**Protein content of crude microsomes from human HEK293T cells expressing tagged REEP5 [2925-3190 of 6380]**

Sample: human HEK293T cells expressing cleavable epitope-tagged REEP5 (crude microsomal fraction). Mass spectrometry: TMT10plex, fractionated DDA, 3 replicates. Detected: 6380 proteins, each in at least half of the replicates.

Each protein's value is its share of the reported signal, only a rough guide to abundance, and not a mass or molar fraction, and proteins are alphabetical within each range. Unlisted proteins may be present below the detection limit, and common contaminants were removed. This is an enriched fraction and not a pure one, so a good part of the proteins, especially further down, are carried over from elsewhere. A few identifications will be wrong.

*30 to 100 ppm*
ACP1 (Low molecular weight phosphotyrosine protein phosphatase) [P24666]; ACP2 (Lysosomal acid phosphatase) [P11117]; ACTN2 (Alpha-actinin-2) [P35609]; ACTR3B (Actin-related protein 3B) [Q9P1U1]; AIP (AH receptor-interacting protein) [O00170]; AK4 (Adenylate kinase 4, mitochondrial) [P27144]; AKR1B15 (Aldo-keto reductase family 1 member B15) [C9JRZ8]; APP (Amyloid-beta precursor protein) [P05067]; ARHGAP11A (Rho GTPase-activating protein 11A) [Q6P4F7]; ARHGAP5 (Rho GTPase-activating protein 5) [Q13017]; ARL8A (ADP-ribosylation factor-like protein 8A) [Q96BM9]; ARMC1 (Armadillo repeat-containing protein 1) [Q9NVT9]; AS3MT (Arsenite methyltransferase) [Q9HBK9]; ATG3 (Ubiquitin-like-conjugating enzyme ATG3) [Q9NT62]; ATRX (Transcriptional regulator ATRX) [P46100]; BAIAP2 (BAR/IMD domain-containing adapter protein 2) [Q9UQB8]; BAIAP2L1 (BAR/IMD domain-containing adapter protein 2-like 1) [Q9UHR4]; BAZ2A (Bromodomain adjacent to zinc finger domain protein 2A) [Q9UIF9]; BCAP29 (B-cell receptor-associated protein 29) [Q9UHQ4]; BORCS5 (BLOC-1-related complex subunit 5) [Q969J3]; C1QBP (Complement component 1 Q subcomponent-binding protein, mitochondrial) [Q07021]; C7orf25 (UPF0415 protein C7orf25) [Q9BPX7]; CAMLG (Guided entry of tail-anchored proteins factor CAMLG) [P49069]; CBX8 (Chromobox protein homolog 8) [Q9HC52]; CCDC186 (Coiled-coil domain-containing protein 186) [Q7Z3E2].
CCDC43 (Coiled-coil domain-containing protein 43) [Q96MW1]; CEP164 (Centrosomal protein of 164 kDa) [Q9UPV0]; CHAF1A (Chromatin assembly factor 1 subunit A) [Q13111]; CHD1L (Chromodomain-helicase-DNA-binding protein 1-like) [Q86WJ1]; CHMP4B (Charged multivesicular body protein 4b) [Q9H444]; CHSY1 (Chondroitin sulfate synthase 1) [Q86X52]; CKAP2 (Cytoskeleton-associated protein 2) [Q8WWK9]; CLCN7 (H(+)/Cl(-) exchange transporter 7) [P51798]; CLIP2 (CAP-Gly domain-containing linker protein 2) [Q9UDT6]; CLMN (Calmin) [Q96JQ2]; CMPK1 (UMP-CMP kinase) [P30085]; CNOT11 (CCR4-NOT transcription complex subunit 11) [Q9UKZ1]; COLGALT2 (Procollagen galactosyltransferase 2) [Q8IYK4]; CORO7 (Coronin-7) [P57737]; COX5A (Cytochrome c oxidase subunit 5A, mitochondrial) [P20674]; COX6C (Cytochrome c oxidase subunit 6C) [P09669]; CSNK1E (Casein kinase I isoform epsilon) [P49674]; CTH (Cystathionine gamma-lyase) [P32929]; CWC25 (Pre-mRNA-splicing factor CWC25 homolog) [Q9NXE8]; CYC1 (Cytochrome c1, heme protein, mitochondrial) [P08574]; DNAJB14 (DnaJ homolog subfamily B member 14) [Q8TBM8]; EDRF1 (Erythroid differentiation-related factor 1) [Q3B7T1]; EIF2D (Eukaryotic translation initiation factor 2D) [P41214]; EOGT (EGF domain-specific O-linked N-acetylglucosamine transferase) [Q5NDL2]; FIBP (Acidic fibroblast growth factor intracellular-binding protein) [O43427].
FOXK1 (Forkhead box protein K1) [P85037]; FRG1 (Protein FRG1) [Q14331]; GAR1 (H/ACA ribonucleoprotein complex subunit 1) [Q9NY12]; GBA2 (Non-lysosomal glucosylceramidase) [Q9HCG7]; GGPS1 (Geranylgeranyl pyrophosphate synthase) [O95749]; GINS4 (DNA replication complex GINS protein SLD5) [Q9BRT9]; GJA1 (Gap junction alpha-1 protein) [P17302]; HIP1 (Huntingtin-interacting protein 1) [O00291]; HMCES (Abasic site processing protein HMCES) [Q96FZ2]; HSD17B10 (3-hydroxyacyl-CoA dehydrogenase type-2) [Q99714]; IMP4 (U3 small nucleolar ribonucleoprotein protein IMP4) [Q96G21]; INTS5 (Integrator complex subunit 5) [Q6P9B9]; IP6K1 (Inositol hexakisphosphate kinase 1) [Q92551]; IVD (Isovaleryl-CoA dehydrogenase, mitochondrial) [P26440]; KATNA1 (Katanin p60 ATPase-containing subunit A1) [O75449]; KCTD12 (BTB/POZ domain-containing protein KCTD12) [Q96CX2]; KIF1A (Kinesin-like protein KIF1A) [Q12756]; KIF3B (Kinesin-like protein KIF3B) [O15066]; KNTC1 (Kinetochore-associated protein 1) [P50748]; LAMB2 (Laminin subunit beta-2) [P55268]; LPCAT4 (Lysophospholipid acyltransferase LPCAT4) [Q643R3]; LSM12 (Protein LSM12) [Q3MHD2]; LSM2 (U6 snRNA-associated Sm-like protein LSm2) [Q9Y333]; MAPK12 (Mitogen-activated protein kinase 12) [P53778]; ME1 (NADP-dependent malic enzyme) [P48163].
MED12 (Mediator of RNA polymerase II transcription subunit 12) [Q93074]; MFN2 (Mitofusin-2) [O95140]; MGME1 (Mitochondrial genome maintenance exonuclease 1) [Q9BQP7]; MPST (3-mercaptopyruvate sulfurtransferase) [P25325]; MRPL39 (Large ribosomal subunit protein mL39) [Q9NYK5]; MRPL43 (Large ribosomal subunit protein mL43) [Q8N983]; MRPL44 (Large ribosomal subunit protein mL44) [Q9H9J2]; MTHFR (Methylenetetrahydrofolate reductase (NADPH)) [P42898]; NCAPG2 (Condensin-2 complex subunit G2) [Q86XI2]; NCOR1 (Nuclear receptor corepressor 1) [O75376]; NDFIP2 (NEDD4 family-interacting protein 2) [Q9NV92]; NELFB (Negative elongation factor B) [Q8WX92]; NFU1 (NFU1 iron-sulfur cluster scaffold homolog, mitochondrial) [Q9UMS0]; NIT2 (Omega-amidase NIT2) [Q9NQR4]; NMD3 (60S ribosomal export protein NMD3) [Q96D46]; NPAT (Protein NPAT) [Q14207]; NSD2 (Histone-lysine N-methyltransferase NSD2) [O96028]; NT5C2 (Cytosolic purine 5'-nucleotidase) [P49902]; NUB1 (NEDD8 ultimate buster 1) [Q9Y5A7]; NUP62 (Nuclear pore glycoprotein p62) [P37198]; NUP85 (Nuclear pore complex protein Nup85) [Q9BW27]; ODF2 (Outer dense fiber protein 2) [Q5BJF6]; OTUD4 (OTU domain-containing protein 4) [Q01804]; PAFAH1B2 (Platelet-activating factor acetylhydrolase IB subunit alpha2) [P68402]; PALD1 (Paladin) [Q9ULE6].
PBDC1 (Protein PBDC1) [Q9BVG4]; PDE8A (High affinity cAMP-specific and IBMX-insensitive 3',5'-cyclic phosphodiesterase 8A) [O60658]; PEX1 (Peroxisomal ATPase PEX1) [O43933]; PEX16 (Peroxisomal membrane protein PEX16) [Q9Y5Y5]; PFDN1 (Prefoldin subunit 1) [O60925]; PFKFB3 (6-phosphofructo-2-kinase/fructose-2,6-bisphosphatase 3) [Q16875]; PHKB (Phosphorylase b kinase regulatory subunit beta) [Q93100]; PMVK (Phosphomevalonate kinase) [Q15126]; PNISR (Arginine/serine-rich protein PNISR) [Q8TF01]; POLR2E (DNA-directed RNA polymerases I, II, and III subunit RPABC1) [P19388]; PPFIBP1 (Liprin-beta-1) [Q86W92]; PTPA (Serine/threonine-protein phosphatase 2A activator) [Q15257]; RAC3 (Ras-related C3 botulinum toxin substrate 3) [P60763]; RADIL (Ras-associating and dilute domain-containing protein) [Q96JH8]; RBM42 (RNA-binding protein 42) [Q9BTD8]; RNPC3 (RNA-binding region-containing protein 3) [Q96LT9]; RPRD2 (Regulation of nuclear pre-mRNA domain-containing protein 2) [Q5VT52]; SEC23B (Protein transport protein Sec23B) [Q15437]; SETD1A (Histone-lysine N-methyltransferase SETD1A) [O15047]; SGPP1 (Sphingosine-1-phosphate phosphatase 1) [Q9BX95]; SLC25A22 (Mitochondrial glutamate carrier 1) [Q9H936]; SMAD4 (Mothers against decapentaplegic homolog 4) [Q13485]; SMYD5 (Protein-lysine N-trimethyltransferase SMYD5) [Q6GMV2]; SNRK (SNF-related serine/threonine-protein kinase) [Q9NRH2]; SNX13 (Sorting nexin-13) [Q9Y5W8].
SPRY1 (Protein sprouty homolog 1) [O43609]; SPRYD7 (SPRY domain-containing protein 7) [Q5W111]; SPTB (Spectrin beta chain, erythrocytic) [P11277]; SSX2IP (Afadin- and alpha-actinin-binding protein) [Q9Y2D8]; STAM (Signal transducing adapter molecule 1) [Q92783]; STX7 (Syntaxin-7) [O15400]; SYNJ1 (Synaptojanin-1) [O43426]; SYVN1 (E3 ubiquitin-protein ligase synoviolin) [Q86TM6]; TBC1D10B (TBC1 domain family member 10B) [Q4KMP7]; TBC1D31 (TBC1 domain family member 31) [Q96DN5]; TBCD (Tubulin-specific chaperone D) [Q9BTW9]; TERF2IP (Telomeric repeat-binding factor 2-interacting protein 1) [Q9NYB0]; TGFB1 (Transforming growth factor beta-1 proprotein) [P01137]; THEM6 (Protein THEM6) [Q8WUY1]; TK1 (Thymidine kinase, cytosolic) [P04183]; TMBIM6 (Bax inhibitor 1) [P55061]; TMCC3 (Transmembrane and coiled-coil domain protein 3) [Q9ULS5]; TNIK (TRAF2 and NCK-interacting protein kinase) [Q9UKE5]; TOP3B (DNA topoisomerase 3-beta-1) [O95985]; TTC33 (Tetratricopeptide repeat protein 33) [Q6PID6]; TTF2 (Transcription termination factor 2) [Q9UNY4]; TUT4 (Terminal uridylyltransferase 4) [Q5TAX3]; UAP1L1 (UDP-N-acetylhexosamine pyrophosphorylase-like protein 1) [Q3KQV9]; UBE2C (Ubiquitin-conjugating enzyme E2 C) [O00762]; UBXN7 (UBX domain-containing protein 7) [O94888].
USP11 (Ubiquitin carboxyl-terminal hydrolase 11) [P51784]; USP20 (Ubiquitin carboxyl-terminal hydrolase 20) [Q9Y2K6]; UTP23 (rRNA-processing protein UTP23 homolog) [Q9BRU9]; VPS52 (Vacuolar protein sorting-associated protein 52 homolog) [Q8N1B4]; VPS53 (Vacuolar protein sorting-associated protein 53 homolog) [Q5VIR6]; WASHC4 (WASH complex subunit 4) [Q2M389]; WBP2 (WW domain-binding protein 2) [Q969T9]; WTAP (Pre-mRNA-splicing regulator WTAP) [Q15007]; ZBTB21 (Zinc finger and BTB domain-containing protein 21) [Q9ULJ3]; ZFYVE27 (Protrudin) [Q5T4F4]; ZMYND8 (MYND-type zinc finger-containing chromatin reader ZMYND8) [Q9ULU4]; ZNF106 (Zinc finger protein 106) [Q9H2Y7]; ZNF286A (Zinc finger protein 286A) [Q9HBT8]; ZNF507 (Zinc finger protein 507) [Q8TCN5]; ZNF592 (Zinc finger protein 592) [Q92610].

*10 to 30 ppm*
AARS2 (Alanine--tRNA ligase, mitochondrial) [Q5JTZ9]; ANKRD11 (Ankyrin repeat domain-containing protein 11) [Q6UB99]; APIP (Methylthioribulose-1-phosphate dehydratase) [Q96GX9]; ARHGEF1 (Rho guanine nucleotide exchange factor 1) [Q92888]; ARIH2 (E3 ubiquitin-protein ligase ARIH2) [O95376]; ATG4B (Cysteine protease ATG4B) [Q9Y4P1]; BET1 (BET1 homolog) [O15155]; BLM (RecQ-like DNA helicase BLM) [P54132]; BLTP3B (Bridge-like lipid transfer protein family member 3B) [A0JNW5]; BRD7 (Bromodomain-containing protein 7) [Q9NPI1]; BRIP1 (Fanconi anemia group J protein) [Q9BX63]; BRPF1 (Peregrin) [P55201]; CAMSAP1 (Calmodulin-regulated spectrin-associated protein 1) [Q5T5Y3]; CERK (Ceramide kinase) [Q8TCT0]; CIT (Citron Rho-interacting kinase) [O14578]; CNNM2 (Metal transporter CNNM2) [Q9H8M5]; CNNM4 (Metal transporter CNNM4) [Q6P4Q7]; COG4 (Conserved oligomeric Golgi complex subunit 4) [Q9H9E3]; CRK (Adapter molecule crk) [P46108]; CRYZ (Quinone oxidoreductase) [Q08257]; DCPS (m7GpppX diphosphatase) [Q96C86]; DNAJA3 (DnaJ homolog subfamily A member 3, mitochondrial) [Q96EY1]; ECI1 (Enoyl-CoA delta isomerase 1, mitochondrial) [P42126]; EHHADH (Peroxisomal bifunctional enzyme) [Q08426]; EHMT2 (Histone-lysine N-methyltransferase EHMT2) [Q96KQ7]; EP400 (E1A-binding protein p400) [Q96L91]; EWSR1 (RNA-binding protein EWS) [Q01844]; FARP1 (FERM, ARHGEF and pleckstrin domain-containing protein 1) [Q9Y4F1]; FIG4 (Polyphosphoinositide phosphatase) [Q92562]; GOPC (Golgi-associated PDZ and coiled-coil motif-containing protein) [Q9HD26].
GTF2H1 (General transcription factor IIH subunit 1) [P32780]; HAUS3 (HAUS augmin-like complex subunit 3) [Q68CZ6]; HIP1R (Huntingtin-interacting protein 1-related protein) [O75146]; HLA-F (HLA class I histocompatibility antigen, alpha chain F) [P30511]; KIF1B (Kinesin-like protein KIF1B) [O60333]; KIF1C (Kinesin-like protein KIF1C) [O43896]; KIF21A (Kinesin-like protein KIF21A) [Q7Z4S6]; KLHDC4 (Kelch domain-containing protein 4) [Q8TBB5]; KNSTRN (Small kinetochore-associated protein) [Q9Y448]; LANCL2 (LanC-like protein 2) [Q9NS86]; LDAH (Lipid droplet-associated hydrolase) [Q9H6V9]; LENG8 (Leukocyte receptor cluster member 8) [Q96PV6]; LRIG2 (Leucine-rich repeats and immunoglobulin-like domains protein 2) [O94898]; LRIG3 (Leucine-rich repeats and immunoglobulin-like domains protein 3) [Q6UXM1]; MBD3 (Methyl-CpG-binding domain protein 3) [O95983]; MBOAT7 (Membrane-bound acylglycerophosphatidylinositol O-acyltransferase MBOAT7) [Q96N66]; MCM3AP (Germinal-center associated nuclear protein) [O60318]; METTL9 (Protein-L-histidine N-pros-methyltransferase) [Q9H1A3]; MPI (Mannose-6-phosphate isomerase) [P34949]; MRPL3 (Large ribosomal subunit protein uL3m) [P09001]; MRPL58 (Large ribosomal subunit protein mL62) [Q14197]; MRPS31 (Small ribosomal subunit protein mS31) [Q92665]; NCAPH2 (Condensin-2 complex subunit H2) [Q6IBW4]; NCS1 (Neuronal calcium sensor 1) [P62166]; NDUFA10 (NADH dehydrogenase [ubiquinone] 1 alpha subcomplex subunit 10, mitochondrial) [O95299]; NDUFA4 (Cytochrome c oxidase subunit NDUFA4) [O00483]; OCIAD1 (OCIA domain-containing protein 1) [Q9NX40]; OGDH (2-oxoglutarate dehydrogenase complex component E1) [Q02218]; OSBPL6 (Oxysterol-binding protein-related protein 6) [Q9BZF3]; P3H4 (Endoplasmic reticulum protein SC65) [Q92791].
PCYT1B (Choline-phosphate cytidylyltransferase B) [Q9Y5K3]; PDXDC1 (Pyridoxal-dependent decarboxylase domain-containing protein 1) [Q6P996]; PEA15 (Astrocytic phosphoprotein PEA-15) [Q15121]; POLD3 (DNA polymerase delta subunit 3) [Q15054]; RAB23 (Ras-related protein Rab-23) [Q9ULC3]; RAF1 (RAF proto-oncogene serine/threonine-protein kinase) [P04049]; RAP2B (Ras-related protein Rap-2b) [P61225]; REEP3 (Receptor expression-enhancing protein 3) [Q6NUK4]; RPA3 (Replication protein A 14 kDa subunit) [P35244]; RTN2 (Reticulon-2) [O75298]; SASS6 (Spindle assembly abnormal protein 6 homolog) [Q6UVJ0]; SETD3 (Actin-histidine N-methyltransferase) [Q86TU7]; SGTB (Small glutamine-rich tetratricopeptide repeat-containing protein beta) [Q96EQ0]; SMARCD1 (SWI/SNF-related matrix-associated actin-dependent regulator of chromatin subfamily D member 1) [Q96GM5]; SMIM12 (Small integral membrane protein 12) [Q96EX1]; SRGAP2 (SLIT-ROBO Rho GTPase-activating protein 2) [O75044]; SSH2 (Protein phosphatase Slingshot homolog 2) [Q76I76]; STK11IP (Serine/threonine-protein kinase 11-interacting protein) [Q8N1F8]; TAP2 (Antigen peptide transporter 2) [Q03519]; TARBP2 (RISC-loading complex subunit TARBP2) [Q15633]; TIMELESS (Protein timeless homolog) [Q9UNS1]; TMCO1 (Calcium load-activated calcium channel) [Q9UM00]; TMEM135 (Transmembrane protein 135) [Q86UB9]; TNPO3 (Transportin-3) [Q9Y5L0]; TNRC6B (Trinucleotide repeat-containing gene 6B protein) [Q9UPQ9]; TOMM22 (Mitochondrial import receptor subunit TOM22 homolog) [Q9NS69]; TOPBP1 (DNA topoisomerase 2-binding protein 1) [Q92547]; TOR3A (Torsin-3A) [Q9H497]; TSC2 (Tuberin) [P49815]; TTC5 (Tetratricopeptide repeat protein 5) [Q8N0Z6].
TXNDC16 (Thioredoxin domain-containing protein 16) [Q9P2K2]; TXNDC17 (Thioredoxin domain-containing protein 17) [Q9BRA2]; UBIAD1 (UbiA prenyltransferase domain-containing protein 1) [Q9Y5Z9]; UGP2 (UTP--glucose-1-phosphate uridylyltransferase) [Q16851]; USP24 (Ubiquitin carboxyl-terminal hydrolase 24) [Q9UPU5]; VCPIP1 (Deubiquitinating protein VCPIP1) [Q96JH7]; VPS72 (Vacuolar protein sorting-associated protein 72 homolog) [Q15906]; WDR74 (WD repeat-containing protein 74) [Q6RFH5]; YIPF6 (Protein YIPF6) [Q96EC8]; ZNF512B (Zinc finger protein 512B) [Q96KM6]; ZYX (Zyxin) [Q15942].